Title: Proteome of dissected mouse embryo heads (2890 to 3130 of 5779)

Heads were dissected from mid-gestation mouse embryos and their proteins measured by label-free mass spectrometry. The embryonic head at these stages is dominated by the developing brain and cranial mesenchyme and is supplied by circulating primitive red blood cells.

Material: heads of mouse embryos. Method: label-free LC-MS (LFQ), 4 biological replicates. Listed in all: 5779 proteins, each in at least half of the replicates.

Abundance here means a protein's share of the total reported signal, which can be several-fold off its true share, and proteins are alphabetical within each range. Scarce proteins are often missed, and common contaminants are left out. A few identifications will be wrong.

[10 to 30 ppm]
gene,protein
Abraxas2,BRISC complex subunit Abraxas 2
Adam10,Disintegrin and metalloproteinase domain-containing protein 10
Adgrl2,Adhesion G protein-coupled receptor L2
Ado,2-aminoethanethiol dioxygenase
Afg3l2,Mitochondrial inner membrane m-AAA protease component AFG3L2
Ahdc1,Transcription factor Gibbin
Ak3,"GTP:AMP phosphotransferase AK3, mitochondrial"
Akt3,RAC-gamma serine/threonine-protein kinase
Aldh5a1,"Succinate-semialdehyde dehydrogenase, mitochondrial"
Ankrd28,Serine/threonine-protein phosphatase 6 regulatory ankyrin repeat subunit A
Anxa3,Annexin A3
Arfip1,Arfaptin-1
Arhgap29,Rho GTPase-activating protein 29
Arhgap5,Rho GTPase-activating protein 5
Armc1,Armadillo repeat-containing protein 1
Armcx4,"Armadillo repeat containing, X-linked 4"
Arvcf,Splicing regulator ARVCF
Asf1b,Histone chaperone ASF1B
Atad2b,"ATPase family, AAA domain containing 2B"
Atp6v1f,V-type proton ATPase subunit F
Atr,Serine/threonine-protein kinase ATR
Aurka,Aurora kinase A
Bag5,BAG family molecular chaperone regulator 5
Baz2a,Bromodomain adjacent to zinc finger domain protein 2A
Bcar1,Breast cancer anti-estrogen resistance protein 1
Blm,RecQ-like DNA helicase BLM
Bpnt2,"Golgi-resident adenosine 3',5'-bisphosphate 3'-phosphatase"
Brd7,Bromodomain-containing protein 7
Camsap1,Calmodulin-regulated spectrin-associated protein 1
Capn6,Calpain-6
Capns1,Calpain small subunit 1
Cblb,E3 ubiquitin-protein ligase CBL-B
Cdca2,Cell division cycle-associated protein 2
Cdca3,Cell division cycle-associated protein 3
Celf2,CUGBP Elav-like family member 2
Cep55,Centrosomal protein of 55 kDa
Cgn,Cingulin
Chchd6,MICOS complex subunit Mic25
Chlsn,Cholesin
Chmp3,Charged multivesicular body protein 3
Col3a1,Collagen alpha-1(III) chain
Col4a1,Collagen alpha-1(IV) chain
Commd9,COMM domain-containing protein 9
Coro7,Coronin-7
Cox6a1,"Cytochrome c oxidase subunit 6A1, mitochondrial"
Creb1,Cyclic AMP-responsive element-binding protein 1
Ctsl,Procathepsin L
Ctu2,Cytoplasmic tRNA 2-thiolation protein 2
Cyp20a1,Cytochrome P450 20A1
Czib,CXXC motif containing zinc binding protein
Dcaf1,DDB1- and CUL4-associated factor 1
Dcun1d1,DCN1-like protein 1
Ddah1,"N(G),N(G)-dimethylarginine dimethylaminohydrolase 1"
Ddx11,ATP-dependent DNA helicase DDX11
Dmap1,DNA methyltransferase 1-associated protein 1
Dnaja3,"DnaJ homolog subfamily A member 3, mitochondrial"
Dpp9,Dipeptidyl peptidase 9
Eml1,Echinoderm microtubule-associated protein-like 1
Ephb2,Ephrin type-B receptor 2
Espl1,Separin
Esyt2,Extended synaptotagmin-2
Fabp7,"Fatty acid-binding protein, brain"
Fat1,FAT atypical cadherin 1
Fbxo21,F-box only protein 21
Fcf1,rRNA-processing protein FCF1 homolog
Fdft1,Squalene synthase
Frg1,Protein FRG1
Galnt1,Polypeptide N-acetylgalactosaminyltransferase 1
Gfpt2,Glutamine--fructose-6-phosphate aminotransferase [isomerizing] 2
Gga3,ADP-ribosylation factor-binding protein GGA3
Gins2,DNA replication complex GINS protein PSF2
Gk,Glycerol kinase
Glrx5,"Glutaredoxin-related protein 5, mitochondrial"
Gnpat,Dihydroxyacetone phosphate acyltransferase
Gnpda1,Glucosamine-6-phosphate deaminase 1
Golga3,Golgin subfamily A member 3
Gpc6,Glypican-6
Gsk3a,Glycogen synthase kinase-3 alpha
Gys1,"Glycogen [starch] synthase, muscle"
Haus6,"HAUS augmin-like complex, subunit 6"
Hddc2,5'-deoxynucleotidase HDDC2
Helz,Probable helicase with zinc finger domain
Hibadh,"3-hydroxyisobutyrate dehydrogenase, mitochondrial"
Hibch,"3-hydroxyisobutyryl-CoA hydrolase, mitochondrial"
Hikeshi,Protein Hikeshi
Hm13,Signal peptide peptidase
Hspb1,Heat shock protein beta-1
Htra2,"Serine protease HTRA2, mitochondrial"
Igfbp2,Insulin-like growth factor-binding protein 2
Igfbp4,Insulin-like growth factor-binding protein 4
Imp4,U3 small nucleolar ribonucleoprotein protein IMP4
Jup,Junction plakoglobin
Kctd15,BTB/POZ domain-containing protein KCTD15
Kdm5b,Lysine-specific demethylase 5B
Ldlr,Low-density lipoprotein receptor
Lrrfip1,Leucine-rich repeat flightless-interacting protein 1
Lum,Lumican
Magt1,Dolichyl-diphosphooligosaccharide--protein glycosyltransferase subunit MAGT1
Map2k3,Dual specificity mitogen-activated protein kinase kinase 3
Map4k5,Mitogen-activated protein kinase kinase kinase kinase 5
Mark3,MAP/microtubule affinity-regulating kinase 3
Maz,Myc-associated zinc finger protein
Morc3,MORC family CW-type zinc finger protein 3
Mrpl10,Large ribosomal subunit protein uL10m
Mrpl3,Large ribosomal subunit protein uL3m
Mrpl4,Large ribosomal subunit protein uL4m
Mrpl45,Large ribosomal subunit protein mL45
Mrpl47,Large ribosomal subunit protein uL29m
Mrpl49,Large ribosomal subunit protein mL49
Mrps7,Small ribosomal subunit protein uS7m
Myh3,Myosin-3
Myo6,Unconventional myosin-VI
Myo9b,Unconventional myosin-IXb
Naa40,N-alpha-acetyltransferase 40
Napg,Gamma-soluble NSF attachment protein
Naxe,NAD(P)H-hydrate epimerase
Ncapg2,Condensin-2 complex subunit G2
Ndufb1,NADH dehydrogenase [ubiquinone] 1 beta subcomplex subunit 1
Ndufb4,NADH dehydrogenase [ubiquinone] 1 beta subcomplex subunit 4
Ndufb8,"NADH dehydrogenase [ubiquinone] 1 beta subcomplex subunit 8, mitochondrial"
Nectin2,Nectin-2
Nepro,Nucleolus and neural progenitor protein
Nmt2,Glycylpeptide N-tetradecanoyltransferase 2
Npl,N-acetylneuraminate lyase
Nptn,Neuroplastin
Nt5c2,Cytosolic purine 5'-nucleotidase
Nubp2,Cytosolic Fe-S cluster assembly factor NUBP2
Nudt2,Bis(5'-nucleosyl)-tetraphosphatase [asymmetrical]
Nudt9,"ADP-ribose pyrophosphatase, mitochondrial"
Orc2,Origin recognition complex subunit 2
Orc6,Origin recognition complex subunit 6
Pakap,Paralemmin A kinase anchor protein
Pard3,Partitioning defective 3 homolog
Parg,Poly(ADP-ribose) glycohydrolase
Parva,Alpha-parvin
Patz1,POZ (BTB) and AT hook-containing zinc finger 1
Paxbp1,PAX3- and PAX7-binding protein 1
Pbx1,Pre-B-cell leukemia transcription factor 1
Pde12,"2',5'-phosphodiesterase 12"
Pdia5,Protein disulfide-isomerase A5
Peg3,Paternally-expressed gene 3 protein
Pex11b,Peroxisomal membrane protein 11B
Phldb1,Pleckstrin homology-like domain family B member 1
Plcg2,"1-phosphatidylinositol 4,5-bisphosphate phosphodiesterase gamma-2"
Plod1,"Procollagen-lysine,2-oxoglutarate 5-dioxygenase 1"
Poglut1,Protein O-glucosyltransferase 1
Ppfibp1,Liprin-beta-1
Pphln1,Periphilin-1
Ppic,Peptidyl-prolyl cis-trans isomerase C
Ppif,"Peptidyl-prolyl cis-trans isomerase F, mitochondrial"
Ppil4,Peptidyl-prolyl cis-trans isomerase-like 4
Ppp4r3b,Serine/threonine-protein phosphatase 4 regulatory subunit 3B
Pqbp1,Polyglutamine-binding protein 1
Prc1,Protein regulator of cytokinesis 1
Prkag1,5'-AMP-activated protein kinase subunit gamma-1
Prpf39,Pre-mRNA-processing factor 39
Prrc1,Protein PRRC1
Prrx1,Paired mesoderm homeobox protein 1
Prxl2a,Peroxiredoxin-like 2A
Psmg4,Proteasome assembly chaperone 4
Psrc1,Proline/serine-rich coiled-coil protein 1
QNG1,Queuosine 5'-phosphate N-glycosylase/hydrolase
Rab11fip1,Rab11 family-interacting protein 1
Rab4a,Ras-related protein Rab-4A
Rad51,DNA repair protein RAD51 homolog 1
Rbbp9,Serine hydrolase RBBP9
Rbm7,RNA-binding protein 7
Rbms1,"RNA-binding motif, single-stranded-interacting protein 1"
Rfk,Riboflavin kinase
Rheb,GTP-binding protein Rheb
Rhot1,Mitochondrial Rho GTPase 1
Ric8a,Chaperone Ric-8A
Rida,2-iminobutanoate/2-iminopropanoate deaminase
Rnf213,E3 ubiquitin-protein ligase RNF213
Ror2,Tyrosine-protein kinase transmembrane receptor ROR2
Rpf1,Ribosome production factor 1
Rps19bp1,Active regulator of SIRT1
Rrp36,Ribosomal RNA processing protein 36 homolog
Rsl24d1,Probable ribosome biogenesis protein RLP24
Samd1,Sterile alpha motif domain-containing protein 1
Sccpdh,Saccharopine dehydrogenase-like oxidoreductase
Scyl1,N-terminal kinase-like protein
Sde2,Splicing regulator SDE2
Sdf2l1,Stromal cell-derived factor 2-like protein 1
Setd1a,Histone-lysine N-methyltransferase SETD1A
Sh3bp1,SH3 domain-binding protein 1
Shoc2,Leucine-rich repeat protein SHOC-2
Skic2,Superkiller complex protein 2
Slc12a2,Solute carrier family 12 member 2
Slc12a7,Solute carrier family 12 member 7
Slc25a1,"Tricarboxylate transport protein, mitochondrial"
Slc8a1,Sodium/calcium exchanger 1
Slx9,Ribosome biogenesis protein SLX9 homolog
Smad5,Mothers against decapentaplegic homolog 5
Smarca1,SWI/SNF-related matrix-associated actin-dependent regulator of chromatin subfamily A member 1
Smc6,Structural maintenance of chromosomes protein 6
Smg1,Serine/threonine-protein kinase SMG1
Specc1l,Cytospin-A
Srbd1,S1 RNA-binding domain-containing protein 1
Stn1,CST complex subunit STN1
Strn3,Striatin-3
Suv39h1,Histone-lysine N-methyltransferase SUV39H1
Tacc2,Transforming acidic coiled-coil-containing protein 2
Taf15,"TAF15 RNA polymerase II, TATA box binding protein (TBP)-associated factor"
Tarbp1,tRNA (guanosine(18)-2'-O)-methyltransferase TARBP1
Tbcc,Tubulin-specific chaperone C
Tcf12,Transcription factor 12
Tdp1,Tyrosyl-DNA phosphodiesterase 1
Telo2,Telomere length regulation protein TEL2 homolog
Tgs1,Trimethylguanosine synthase
Thyn1,Thymocyte nuclear protein 1
Timm23,Mitochondrial import inner membrane translocase subunit Tim23
Tjap1,Tight junction-associated protein 1
Tma16,Translation machinery-associated protein 16
Tmed1,Transmembrane emp24 domain-containing protein 1
Tmem11,"Transmembrane protein 11, mitochondrial"
Tnnt2,"Troponin T, cardiac muscle"
Tns3,Tensin-3
Tomm20,Mitochondrial import receptor subunit TOM20 homolog
Tomm6,Mitochondrial import receptor subunit TOM6 homolog
Trip11,Thyroid hormone receptor interactor 11
Trmt61a,tRNA (adenine(58)-N(1))-methyltransferase catalytic subunit TRMT61A
Tsr2,Pre-rRNA-processing protein TSR2 homolog
Ttc1,Tetratricopeptide repeat protein 1
Ttc5,Tetratricopeptide repeat protein 5
Uap1,UDP-N-acetylhexosamine pyrophosphorylase
Ube2d1,Ubiquitin-conjugating enzyme E2 D1
Ube2g1,Ubiquitin-conjugating enzyme E2 G1
Ube2h,Ubiquitin-conjugating enzyme E2 H
Upf2,Regulator of nonsense transcripts 2
Usp28,Ubiquitin carboxyl-terminal hydrolase 28
Usp3,Ubiquitin carboxyl-terminal hydrolase 3
Vangl2,Vang-like protein 2
Vps25,Vacuolar protein-sorting-associated protein 25
Vps53,Vacuolar protein sorting-associated protein 53 homolog
Wasf2,Actin-binding protein WASF2
Washc4,WASH complex subunit 4
Zc3h13,Zinc finger CCCH domain-containing protein 13
Zfand6,AN1-type zinc finger protein 6
Zfp106,Zinc finger protein 106
Znhit6,Box C/D snoRNA protein 1